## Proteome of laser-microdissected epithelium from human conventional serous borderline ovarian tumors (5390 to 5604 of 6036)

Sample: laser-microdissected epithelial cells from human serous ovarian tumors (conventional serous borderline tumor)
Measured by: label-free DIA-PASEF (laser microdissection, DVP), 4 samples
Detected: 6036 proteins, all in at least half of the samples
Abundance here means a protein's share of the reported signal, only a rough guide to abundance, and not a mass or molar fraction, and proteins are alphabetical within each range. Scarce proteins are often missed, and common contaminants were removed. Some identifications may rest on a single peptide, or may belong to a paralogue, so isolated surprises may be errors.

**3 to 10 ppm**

| gene | protein id |
| --- | --- |
| A2ML1 | A8K2U0 |
| ACE | P12821 |
| ACSM3 | Q53FZ2 |
| ACTR3C/ACTR3B | Q9C0K3 |
| ADARB1 | P78563 |
| ADPGK | Q9BRR6 |
| AGFG2 | O95081 |
| AKAP8L | Q9ULX6 |
| APOC1 | P02654 |
| AQP5 | P55064 |
| ARAP3 | Q8WWN8 |
| ARHGAP21 | Q5T5U3 |
| ARID4A | P29374 |
| ASB6 | Q9NWX5 |
| ATAT1 | Q5SQI0 |
| ATG9A | Q7Z3C6 |
| ATL1 | Q8WXF7 |
| ATXN1L | P0C7T5 |
| BBS5 | Q8N3I7 |
| C11orf52 | Q96A22 |
| C1S | P09871 |
| C5orf24 | Q7Z6I8 |
| C6orf47 | O95873 |
| CAMK1D | Q8IU85 |
| CCDC39 | Q9UFE4 |
| CEACAM1 | P13688 |
| CEP76 | Q8TAP6 |
| CEP97 | Q8IW35 |
| CFAP157 | Q5JU67 |
| CFAP251 | Q8TBY9 |
| CHMP7 | Q8WUX9 |
| CIZ1 | Q9ULV3 |
| CLGN | O14967 |
| CMIP | Q8IY22 |
| COBLL1 | Q53SF7 |
| COIL | P38432 |
| COQ6 | Q9Y2Z9 |
| COQ7 | Q99807 |
| COX16 | Q9P0S2 |
| CPM | P14384 |
| CRBN | Q96SW2 |
| CTU2 | Q2VPK5 |
| DCLK1 | O15075 |
| DDHD2 | O94830 |
| DHRS13 | Q6UX07 |
| DHRS9 | Q9BPW9 |
| DHX33 | Q9H6R0 |
| DNAAF6 | Q9NQM4 |
| DPAGT1 | Q9H3H5 |
| DTNB | O60941 |
| DUS2 | Q9NX74 |
| EAPP | Q56P03 |
| ECSIT | Q9BQ95 |
| EIF4E2 | O60573 |
| ELF3 | P78545 |
| ENGASE | Q8NFI3 |
| EPC2/EPC1 | Q52LR7 |
| EPN3 | Q9H201 |
| EPS8 | Q12929 |
| ERC1 | Q8IUD2 |
| ESF1 | Q9H501 |
| ESRRB | O95718 |
| EVA1A | Q9H8M9 |
| F8A1 | P23610 |
| FAIM | Q9NVQ4 |
| FAM20A | Q96MK3 |
| FAM210B | Q96KR6 |
| FAM98A | Q8NCA5 |
| FAS | P25445 |
| FASTKD2 | Q9NYY8 |
| FBXW11 | Q9UKB1 |
| FKBP7 | Q9Y680 |
| FNBP1 | Q96RU3 |
| GDAP1 | Q8TB36 |
| GOSR2 | O14653 |
| GPATCH4 | Q5T3I0 |
| GPSM1 | Q86YR5 |
| GREB1 | Q4ZG55 |
| GTF2E2 | P29084 |
| HOATZ | Q6PI97 |
| HOMER2 | Q9NSB8 |
| HOXB6 | P17509 |
| HSPB6 | O14558 |
| HYI | Q5T013 |
| ICAM1 | P05362 |
| IFIT2 | P09913 |
| IGKV1-27/IGKV1-8/IGKV1-9 | A0A075B6S5 |
| IL1RAP | Q9NPH3 |
| KIAA0586 | Q9BVV6 |
| KIAA1191 | Q96A73 |
| KLHL22 | Q53GT1 |
| LARP4 | Q71RC2 |
| LCOR | Q96JN0 |
| LRMDA | Q9H2I8 |
| LSM12 | Q3MHD2 |
| MAEA | Q7L5Y9 |
| MAIP1 | Q8WWC4 |
| MAK16 | Q9BXY0 |
| MAP4K3 | Q8IVH8 |
| MARS2 | Q96GW9 |
| MCM3AP | O60318 |
| MCRIP1 | C9JLW8 |
| MED20 | Q9H944 |
| METTL15 | A6NJ78 |
| MEX3D | Q86XN8 |
| MFSD1 | Q9H3U5 |
| MIER1 | Q8N108 |
| MKRN2 | Q9H000 |
| MKS1 | Q9NXB0 |
| MOSPD1 | Q9UJG1 |
| MPO | P05164 |
| MRM3 | Q9HC36 |
| MRNIP | Q6NTE8 |
| MTHFD2 | P13995 |
| MTMR14 | Q8NCE2 |
| MTR | Q99707 |
| MYH1 | P12882 |
| MYO1B | O43795 |
| MZT2A | Q6P582 |
| NAA20 | P61599 |
| NAGLU | P54802 |
| NBEAL2 | Q6ZNJ1 |
| NCBP2AS2 | Q69YL0 |
| NCOA2 | Q15596 |
| NEDD1 | Q8NHV4 |
| NEDD4L | Q96PU5 |
| NF2 | P35240 |
| NFATC2 | Q13469 |
| NFRKB | Q6P4R8 |
| NHEJ1 | Q9H9Q4 |
| NOL8 | Q76FK4 |
| NOS1AP | O75052 |
| NOSTRIN | Q8IVI9 |
| NR2C2 | P49116 |
| NRF1 | Q16656 |
| NT5DC2 | Q9H857 |
| NUMBL | Q9Y6R0 |
| ODAD2 | Q5T2S8 |
| OLFML2B | Q68BL8 |
| PACRG | Q96M98 |
| PADI2 | Q9Y2J8 |
| PANK2 | Q9BZ23 |
| PCNT | O95613 |
| PET117 | Q6UWS5 |
| PHC3 | Q8NDX5 |
| PHF3 | Q92576 |
| PIK3R4 | Q99570 |
| PKHD1L1 | Q86WI1 |
| PLEKHA2 | Q9HB19 |
| POGK | Q9P215 |
| POLD3 | Q15054 |
| PPIC | P45877 |
| PRPSAP1 | Q14558 |
| PRTN3 | P24158 |
| PTPN9 | P43378 |
| PTPRG | P23470 |
| QSER1 | Q2KHR3 |
| RAB22A | Q9UL26 |
| RAB40C | Q96S21 |
| RAB9A | P51151 |
| REPIN1 | Q9BWE0 |
| RFC1 | P35251 |
| RHOF | Q9HBH0 |
| RINT1 | Q6NUQ1 |
| RMC1 | Q96DM3 |
| RNF14 | Q9UBS8 |
| RPP38 | P78345 |
| RWDD1 | Q9H446 |
| SAXO2 | Q658L1 |
| SCARA3 | Q6AZY7 |
| SDHAF4 | Q5VUM1 |
| SEMA4B | Q9NPR2 |
| SH3BP4 | Q9P0V3 |
| SH3TC2 | Q8TF17 |
| SLC25A29 | Q8N8R3 |
| SLC27A4 | Q6P1M0 |
| SLC30A6 | Q6NXT4 |
| SLC35B3 | Q9H1N7 |
| SLC4A7 | Q9Y6M7 |
| SLC7A2 | P52569 |
| SMG1 | Q96Q15 |
| SNX7 | Q9UNH6 |
| SOAT1 | P35610 |
| SP110 | Q9HB58 |
| SPRY2 | O43597 |
| STMN2 | Q93045 |
| TAF4 | O00268 |
| TAF5 | Q15542 |
| TBC1D10A | Q9BXI6 |
| TBXAS1 | P24557 |
| TCTN2 | Q96GX1 |
| TELO2 | Q9Y4R8 |
| TFAP2D | Q7Z6R9 |
| TIMMDC1 | Q9NPL8 |
| TLCD1 | Q96CP7 |
| TM4SF1 | P30408 |
| TMEM260 | Q9NX78 |
| TMPPE | Q6ZT21 |
| TOMM22 | Q9NS69 |
| TPRN | Q4KMQ1 |
| TTC28 | Q96AY4 |
| UBFD1 | O14562 |
| VPS54 | Q9P1Q0 |
| VPS8 | Q8N3P4 |
| WASHC3 | Q9Y3C0 |
| WHR1 | P49842 |
| YJU2 | Q9BW85 |
| ZC3H6 | P61129 |
| ZC3H8 | Q8N5P1 |
| ZFY/ZFX | P08048 |
| ZNF219 | Q9P2Y4 |
| ZNF346 | Q9UL40 |
| ZNF362 | Q5T0B9 |
| ZNF428 | Q96B54 |
| ZZEF1 | O43149 |